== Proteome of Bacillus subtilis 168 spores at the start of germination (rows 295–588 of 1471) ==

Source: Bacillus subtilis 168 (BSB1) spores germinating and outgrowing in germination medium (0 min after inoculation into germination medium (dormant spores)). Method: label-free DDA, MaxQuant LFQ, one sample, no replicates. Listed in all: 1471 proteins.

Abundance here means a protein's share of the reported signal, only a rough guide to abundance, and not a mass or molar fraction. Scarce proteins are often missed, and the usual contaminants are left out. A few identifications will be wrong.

295. msrA (Peptide methionine sulfoxide reductase MsrA) [540 ppm]
296. yabD (Uncharacterized metal-dependent hydrolase YabD) [540 ppm]
297. murF (UDP-N-acetylmuramoyl-tripeptide--D-alanyl-D-alanine ligase) [540 ppm]
298. ytwF (Putative sulfurtransferase YtwF) [540 ppm]
299. prs (Ribose-phosphate pyrophosphokinase) [540 ppm]
300. yvrD (Uncharacterized oxidoreductase YvrD) [530 ppm]
301. infA (Translation initiation factor IF-1) [530 ppm]
302. ycgI (Uncharacterized protein YcgI) [520 ppm]
303. upp (Uracil phosphoribosyltransferase) [520 ppm]
304. artP (Arginine-binding extracellular protein ArtP) [520 ppm]
305. rpsC (Small ribosomal subunit protein uS3) [510 ppm]
306. galM (Aldose 1-epimerase) [500 ppm]
307. folE (GTP cyclohydrolase 1) [500 ppm]
308. adk (Adenylate kinase) [500 ppm]
309. liaH (Protein LiaH) [500 ppm]
310. yisY (AB hydrolase superfamily protein YisY) [490 ppm]
311. ywrO (General stress protein 14) [480 ppm]
312. lon1 (Lon protease 1) [480 ppm]
313. yktB (UPF0637 protein YktB) [480 ppm]
314. accC1 (Biotin carboxylase 1) [480 ppm]
315. hom (Homoserine dehydrogenase) [470 ppm]
316. dapB (4-hydroxy-tetrahydrodipicolinate reductase) [470 ppm]
317. yugI (General stress protein 13) [470 ppm]
318. atpC (ATP synthase epsilon chain) [470 ppm]
319. odhA (2-oxoglutarate dehydrogenase E1 component) [470 ppm]
320. ridA (2-iminobutanoate/2-iminopropanoate deaminase) [470 ppm]
321. aroA (3-phosphoshikimate 1-carboxyvinyltransferase) [460 ppm]
322. ynfE (Uncharacterized protein YnfE) [460 ppm]
323. nrnA (Bifunctional oligoribonuclease and PAP phosphatase NrnA) [450 ppm]
324. yvrE (Putative sugar lactone lactonase YvrE) [450 ppm]
325. yutI (Putative nitrogen fixation protein YutI) [450 ppm]
326. prsA (Foldase protein PrsA) [450 ppm]
327. rocF (Arginase) [450 ppm]
328. yitK (Nucleotide-binding protein BSU11020) [450 ppm]
329. hisS (Histidine--tRNA ligase) [450 ppm]
330. infC (Translation initiation factor IF-3) [440 ppm]
331. hmoA (Heme-degrading monooxygenase HmoA) [440 ppm]
332. yqeC (Putative 6-phosphogluconate dehydrogenase YqeC) [440 ppm]
333. rpsP (Small ribosomal subunit protein bS16) [440 ppm]
334. ytoQ (Uncharacterized protein YtoQ) [440 ppm]
335. yhfP (Putative quinone oxidoreductase YhfP) [440 ppm]
336. cysK (Cysteine synthase) [440 ppm]
337. yitL (Uncharacterized protein YitL) [430 ppm]
338. yxxD (Immunity protein YxxD) [430 ppm]
339. pncB (Nicotinate phosphoribosyltransferase) [430 ppm]
340. csgA (Sigma-G-dependent sporulation-specific SASP protein) [430 ppm]
341. yutC (Uncharacterized lipoprotein YutC) [430 ppm]
342. tgl (Protein-glutamine gamma-glutamyltransferase) [430 ppm]
343. ytsP (Protein YtsP) [430 ppm]
344. ampS (Aminopeptidase AmpS) [430 ppm]
345. pdxK (Pyridoxine kinase) [430 ppm]
346. yflN (Probable metallo-hydrolase YflN) [420 ppm]
347. yqeI (Probable RNA-binding protein YqeI) [420 ppm]
348. aroC (Chorismate synthase) [420 ppm]
349. yyxA (Uncharacterized serine protease YyxA) [420 ppm]
350. etfB (Electron transfer flavoprotein subunit beta) [420 ppm]
351. rbsD (D-ribose pyranase) [420 ppm]
352. ilvB (Acetolactate synthase large subunit) [420 ppm]
353. gsiB (Glucose starvation-inducible protein B) [410 ppm]
354. pfkA (ATP-dependent 6-phosphofructokinase) [410 ppm]
355. ysdC (Putative aminopeptidase YsdC) [410 ppm]
356. yceD (General stress protein 16U) [400 ppm]
357. yoxD (Uncharacterized oxidoreductase YoxD) [400 ppm]
358. rpsJ (Small ribosomal subunit protein uS10) [400 ppm]
359. apt (Adenine phosphoribosyltransferase) [400 ppm]
360. gyrA (DNA gyrase subunit A) [400 ppm]
361. pyrH (Uridylate kinase) [400 ppm]
362. ytxH (Uncharacterized protein YtxH) [400 ppm]
363. cdd (Cytidine deaminase) [400 ppm]
364. brxB (Bacilliredoxin BrxB) [400 ppm]
365. cotJB (Protein CotJB) [400 ppm]
366. yqhT (Uncharacterized peptidase YqhT) [390 ppm]
367. yodC (Putative NAD(P)H nitroreductase YodC) [390 ppm]
368. putC (1-pyrroline-5-carboxylate dehydrogenase 2) [390 ppm]
369. ipi (Intracellular proteinase inhibitor) [390 ppm]
370. ylbA (Uncharacterized protein YlbA) [380 ppm]
371. ypgR (Uncharacterized protein YpgR) [380 ppm]
372. cshA (DEAD-box ATP-dependent RNA helicase CshA) [380 ppm]
373. tgt (Queuine tRNA-ribosyltransferase) [380 ppm]
374. bdr (Bacilliredoxin reductase Bdr) [380 ppm]
375. yjoA (Uncharacterized protein YjoA) [380 ppm]
376. ykvY (Putative dipeptidase YkvY) [380 ppm]
377. sleB (Spore cortex-lytic enzyme) [380 ppm]
378. fadB (Probable enoyl-CoA hydratase) [380 ppm]
379. yjbC (Putative acetyltransferase YjbC) [380 ppm]
380. BSU_18596 (Biofilm-forming protein) [380 ppm]
381. yerC (Uncharacterized protein YerC) [370 ppm]
382. dapH (2,3,4,5-tetrahydropyridine-2,6-dicarboxylate N-acetyltransferase) [370 ppm]
383. pckA (Phosphoenolpyruvate carboxykinase (ATP)) [370 ppm]
384. murE (UDP-N-acetylmuramoyl-L-alanyl-D-glutamate--2,6-diaminopimelate ligase) [370 ppm]
385. yumB (NADH dehydrogenase-like protein YumB) [370 ppm]
386. pth (Peptidyl-tRNA hydrolase) [360 ppm]
387. fruK (1-phosphofructokinase) [360 ppm]
388. efp (Elongation factor P) [360 ppm]
389. luxS (S-ribosylhomocysteine lyase) [360 ppm]
390. glyQ (Glycine--tRNA ligase alpha subunit) [360 ppm]
391. glmS (Glutamine--fructose-6-phosphate aminotransferase [isomerizing]) [360 ppm]
392. resD (Transcriptional regulatory protein ResD) [360 ppm]
393. cspC (Cold shock protein CspC) [360 ppm]
394. bfmBAB (2-oxoisovalerate dehydrogenase subunit beta) [350 ppm]
395. speB (Agmatinase) [350 ppm]
396. ykuD (Putative L,D-transpeptidase YkuD) [350 ppm]
397. ansB (Aspartate ammonia-lyase) [350 ppm]
398. gpsB (Cell cycle protein GpsB) [340 ppm]
399. folB (Dihydroneopterin aldolase) [340 ppm]
400. mapB (Methionine aminopeptidase 2) [340 ppm]
401. yqfO (GTP cyclohydrolase 1 type 2 homolog) [340 ppm]
402. ydcI (Uncharacterized protein YdcI) [340 ppm]
403. galE (UDP-glucose 4-epimerase) [340 ppm]
404. rocA (1-pyrroline-5-carboxylate dehydrogenase) [340 ppm]
405. ywlF (Putative sugar phosphate isomerase YwlF) [330 ppm]
406. pdxT (Pyridoxal 5'-phosphate synthase subunit PdxT) [330 ppm]
407. ymfD (Bacillibactin exporter) [330 ppm]
408. fabF (3-oxoacyl-[acyl-carrier-protein] synthase 2) [330 ppm]
409. yqhY (Uncharacterized protein YqhY) [330 ppm]
410. mhqD (Putative hydrolase MhqD) [320 ppm]
411. bfmBB (Lipoamide acyltransferase component of branched-chain alpha-keto acid dehydrogenase complex) [320 ppm]
412. murD (UDP-N-acetylmuramoylalanine--D-glutamate ligase) [320 ppm]
413. ispF (2-C-methyl-D-erythritol 2,4-cyclodiphosphate synthase) [320 ppm]
414. ykuU (Putative peroxiredoxin YkuU) [320 ppm]
415. ysnA (dITP/XTP pyrophosphatase) [310 ppm]
416. dnaN (Beta sliding clamp) [310 ppm]
417. rpmD (Large ribosomal subunit protein uL30) [310 ppm]
418. yhdN (Aldo-keto reductase YhdN) [310 ppm]
419. glvR (HTH-type transcriptional regulator GlvR) [310 ppm]
420. yktA (UPF0223 protein YktA) [300 ppm]
421. ohrB (Organic hydroperoxide resistance protein OhrB) [300 ppm]
422. yukJ (Uncharacterized protein YukJ) [300 ppm]
423. yodB (HTH-type transcriptional regulator YodB) [300 ppm]
424. pnbA (Para-nitrobenzyl esterase) [300 ppm]
425. ywtE (5-amino-6-(5-phospho-D-ribitylamino)uracil phosphatase YwtE) [300 ppm]
426. hemC (Porphobilinogen deaminase) [300 ppm]
427. prpC (Protein phosphatase PrpC) [300 ppm]
428. lysA (Diaminopimelate decarboxylase) [300 ppm]
429. coaE (Dephospho-CoA kinase) [290 ppm]
430. padC (Phenolic acid decarboxylase PadC) [290 ppm]
431. yfhB (Uncharacterized isomerase YfhB) [290 ppm]
432. rplW (Large ribosomal subunit protein uL23) [290 ppm]
433. ytpA (Phospholipase YtpA) [290 ppm]
434. yvdQ (Uncharacterized protein YvdQ) [290 ppm]
435. manA (Mannose-6-phosphate isomerase ManA) [280 ppm]
436. yhfI (Probable metallo-hydrolase YhfI) [280 ppm]
437. sinR (HTH-type transcriptional regulator SinR) [280 ppm]
438. ybeY (Endoribonuclease YbeY) [280 ppm]
439. clpQ (ATP-dependent protease subunit ClpQ) [280 ppm]
440. yjjA (Uncharacterized protein YjjA) [280 ppm]
441. ykpA (Uncharacterized ABC transporter ATP-binding protein YkpA) [270 ppm]
442. tcyA (L-cystine-binding protein TcyA) [270 ppm]
443. rpsK (Small ribosomal subunit protein uS11) [270 ppm]
444. arsC (Arsenate reductase) [270 ppm]
445. perR (Peroxide operon regulator) [270 ppm]
446. yvbK (Uncharacterized N-acetyltransferase YvbK) [270 ppm]
447. yheA (UPF0342 protein YheA) [270 ppm]
448. ilvD (Dihydroxy-acid dehydratase) [270 ppm]
449. fur (Ferric uptake regulation protein) [270 ppm]
450. trmFO (Methylenetetrahydrofolate--tRNA-(uracil-5-)-methyltransferase TrmFO) [270 ppm]
451. ytxK (Uncharacterized protein YtxK) [270 ppm]
452. rimM (Ribosome maturation factor RimM) [260 ppm]
453. yhaH (Uncharacterized membrane protein YhaH) [260 ppm]
454. thiE (Thiamine-phosphate synthase) [260 ppm]
455. hag (Flagellin) [260 ppm]
456. bacG (NADPH-dependent reductase BacG) [260 ppm]
457. ftsH (ATP-dependent zinc metalloprotease FtsH) [260 ppm]
458. spoVAEA (Stage V sporulation protein AE) [260 ppm]
459. glpK (Glycerol kinase) [260 ppm]
460. murB (UDP-N-acetylenolpyruvoylglucosamine reductase) [260 ppm]
461. yhcW (Putative phosphatase YhcW) [260 ppm]
462. pheS (Phenylalanine--tRNA ligase alpha subunit) [260 ppm]
463. mtnN (5'-methylthioadenosine/S-adenosylhomocysteine nucleosidase) [250 ppm]
464. gerQ (Spore coat protein GerQ) [250 ppm]
465. gcvT (Aminomethyltransferase) [250 ppm]
466. darA (Cyclic di-AMP receptor A) [250 ppm]
467. spo0M (Sporulation-control protein spo0M) [250 ppm]
468. yabN (Uncharacterized protein YabN) [250 ppm]
469. ypeP (Uncharacterized protein YpeP) [250 ppm]
470. ndk (Nucleoside diphosphate kinase) [250 ppm]
471. gpsA (Glycerol-3-phosphate dehydrogenase [NAD(P)+]) [250 ppm]
472. nfrA2 (FMN reductase [NAD(P)H]) [250 ppm]
473. yutG (Uncharacterized protein YutG) [240 ppm]
474. rpsS (Small ribosomal subunit protein uS19) [240 ppm]
475. ytmB (Uncharacterized protein YtmB) [240 ppm]
476. ldh (L-lactate dehydrogenase) [240 ppm]
477. yloV (Protein YloV) [240 ppm]
478. cymR (HTH-type transcriptional regulator CymR) [240 ppm]
479. yvaG (Uncharacterized oxidoreductase YvaG) [240 ppm]
480. splB (Spore photoproduct lyase) [240 ppm]
481. wapI (Immunity protein WapI) [240 ppm]
482. yjlC (Uncharacterized protein YjlC) [230 ppm]
483. yfhC (Putative NAD(P)H nitroreductase YfhC) [230 ppm]
484. prpE (Bis(5'-nucleosyl)-tetraphosphatase PrpE [asymmetrical]) [230 ppm]
485. gabD (Succinate-semialdehyde dehydrogenase [NADP(+)]) [230 ppm]
486. sufS (Cysteine desulfurase SufS) [230 ppm]
487. ysnB (Probable metallophosphoesterase YsnB) [230 ppm]
488. ypiA (TPR repeat-containing protein YpiA) [230 ppm]
489. yhfE (Putative aminopeptidase YhfE) [230 ppm]
490. yqxJ (Uncharacterized protein YqxJ) [230 ppm]
491. cysJ (Sulfite reductase [NADPH] flavoprotein alpha-component) [230 ppm]
492. rpsI (Small ribosomal subunit protein uS9) [230 ppm]
493. defB (Peptide deformylase 2) [230 ppm]
494. walR (Transcriptional regulatory protein WalR) [230 ppm]
495. iolH (Protein IolH) [220 ppm]
496. hemE (Uroporphyrinogen decarboxylase) [220 ppm]
497. iscS1 (Putative cysteine desulfurase IscS 1) [220 ppm]
498. fabL (Enoyl-[acyl-carrier-protein] reductase [NADPH] FabL) [220 ppm]
499. srfAB (Surfactin synthase subunit 2) [220 ppm]
500. serC (Phosphoserine aminotransferase) [220 ppm]
501. odhB (Dihydrolipoyllysine-residue succinyltransferase component of 2-oxoglutarate dehydrogenase complex) [220 ppm]
502. polA (DNA polymerase I) [220 ppm]
503. bglC (Aryl-phospho-beta-D-glucosidase BglC) [220 ppm]
504. ylbN (Uncharacterized protein YlbN) [220 ppm]
505. crh (HPr-like protein Crh) [210 ppm]
506. rnjB (Ribonuclease J2) [210 ppm]
507. bceA (Bacitracin export ATP-binding protein BceA) [210 ppm]
508. ytcJ (Putative amidohydrolase YtcJ) [210 ppm]
509. gntZ (6-phosphogluconate dehydrogenase, NAD(+)-dependent, decarboxylating) [210 ppm]
510. yeeI (Probable transcriptional regulatory protein YeeI) [210 ppm]
511. mnmA (tRNA-specific 2-thiouridylase MnmA) [210 ppm]
512. pyrR (Bifunctional protein PyrR) [210 ppm]
513. ccpA (Catabolite control protein A) [210 ppm]
514. rsmH (Ribosomal RNA small subunit methyltransferase H) [210 ppm]
515. rplD (Large ribosomal subunit protein uL4) [210 ppm]
516. pepA (Probable cytosol aminopeptidase) [210 ppm]
517. yqkF (Uncharacterized oxidoreductase YqkF) [200 ppm]
518. yxiE (Universal stress protein YxiE) [200 ppm]
519. yitW (Fe-S protein maturation auxiliary factor YitW) [200 ppm]
520. mntR (HTH-type transcriptional regulator MntR) [200 ppm]
521. nudF (ADP-ribose pyrophosphatase) [200 ppm]
522. rpsG (Small ribosomal subunit protein uS7) [200 ppm]
523. gsaB (Glutamate-1-semialdehyde 2,1-aminomutase 2) [200 ppm]
524. rplS (Large ribosomal subunit protein bL19) [200 ppm]
525. metQ (Methionine-binding lipoprotein MetQ) [200 ppm]
526. rpsD (Small ribosomal subunit protein uS4) [200 ppm]
527. dagK (Diacylglycerol kinase) [200 ppm]
528. hisA (1-(5-phosphoribosyl)-5-[(5-phosphoribosylamino)methylideneamino] imidazole-4-carboxamide isomerase) [200 ppm]
529. mgsA (Methylglyoxal synthase) [200 ppm]
530. ydaF (Putative ribosomal N-acetyltransferase YdaF) [190 ppm]
531. cysI (Sulfite reductase [NADPH] hemoprotein beta-component) [190 ppm]
532. yxeH (Putative phosphatase YxeH) [190 ppm]
533. ftsY (Signal recognition particle receptor FtsY) [190 ppm]
534. sodF (Probable superoxide dismutase [Fe]) [190 ppm]
535. nagA (N-acetylglucosamine-6-phosphate deacetylase) [190 ppm]
536. bcsA (Putative chalcone synthase) [190 ppm]
537. map (Methionine aminopeptidase 1) [190 ppm]
538. yckD (Uncharacterized protein YckD) [190 ppm]
539. yoyE (Uncharacterized protein YoyE) [190 ppm]
540. cheY (Chemotaxis protein CheY) [190 ppm]
541. gyrB (DNA gyrase subunit B) [190 ppm]
542. rplC (Large ribosomal subunit protein uL3) [190 ppm]
543. ydhD (Putative sporulation-specific glycosylase YdhD) [190 ppm]
544. ywoC (Uncharacterized isochorismatase family protein YwoC) [180 ppm]
545. yobO (Putative phage-related protein YobO) [180 ppm]
546. bshC (Putative cysteine ligase BshC) [180 ppm]
547. citZ (Citrate synthase 2) [180 ppm]
548. ytlP (RNA 2',3'-cyclic phosphodiesterase) [180 ppm]
549. yfjR (Uncharacterized oxidoreductase YfjR) [180 ppm]
550. yoqI (SPbeta prophage-derived uncharacterized protein YoqI) [180 ppm]
551. cgeA (Spore crust protein CgeA) [180 ppm]
552. ylaN (UPF0358 protein YlaN) [180 ppm]
553. nrgB (Nitrogen regulatory PII-like protein) [180 ppm]
554. immR (HTH-type transcriptional regulator ImmR) [170 ppm]
555. yvcI (Uncharacterized Nudix hydrolase YvcI) [170 ppm]
556. yraG (Spore coat protein F-like protein YraG) [170 ppm]
557. ykzD (Uncharacterized protein YkzD) [170 ppm]
558. dltE (Uncharacterized oxidoreductase DltE) [170 ppm]
559. yvyD (Ribosome hibernation promotion factor) [170 ppm]
560. yrkL (Uncharacterized NAD(P)H oxidoreductase YrkL) [170 ppm]
561. ytpQ (UPF0354 protein YtpQ) [170 ppm]
562. ytbQ (Uncharacterized protein YtbQ) [170 ppm]
563. tsaE (tRNA threonylcarbamoyladenosine biosynthesis protein TsaE) [170 ppm]
564. safA (SpoIVD-associated factor A) [170 ppm]
565. bglH (Aryl-phospho-beta-D-glucosidase BglH) [170 ppm]
566. mrgA (Metalloregulation DNA-binding stress protein) [170 ppm]
567. ansA (L-asparaginase 1) [160 ppm]
568. polX (DNA polymerase/3'-5' exonuclease PolX) [160 ppm]
569. yusF (Uncharacterized protein YusF) [160 ppm]
570. glmU (Bifunctional protein GlmU) [160 ppm]
571. brxA (Bacilliredoxin BrxA) [160 ppm]
572. rapA (Response regulator aspartate phosphatase A) [160 ppm]
573. phoP (Alkaline phosphatase synthesis transcriptional regulatory protein PhoP) [160 ppm]
574. ywlC (Threonylcarbamoyl-AMP synthase) [160 ppm]
575. gmk (Guanylate kinase) [160 ppm]
576. spo0F (Sporulation initiation phosphotransferase F) [160 ppm]
577. yvfG (Uncharacterized protein YvfG) [160 ppm]
578. phoE (Uncharacterized phosphatase PhoE) [160 ppm]
579. hisI (Histidine biosynthesis bifunctional protein HisIE) [150 ppm]
580. yvcT (Probable 2-ketogluconate reductase) [150 ppm]
581. bfmBAA (2-oxoisovalerate dehydrogenase subunit alpha) [150 ppm]
582. sufU (Zinc-dependent sulfurtransferase SufU) [150 ppm]
583. panB (3-methyl-2-oxobutanoate hydroxymethyltransferase) [150 ppm]
584. yacO (Putative TrmH family tRNA/rRNA methyltransferase YacO) [150 ppm]
585. yvdD (LOG family protein YvdD) [150 ppm]
586. clpY (ATP-dependent protease ATPase subunit ClpY) [150 ppm]
587. rqcP (RQC P-site tRNA stabilizing factor) [150 ppm]
588. ypzH (Uncharacterized protein YpzH) [150 ppm]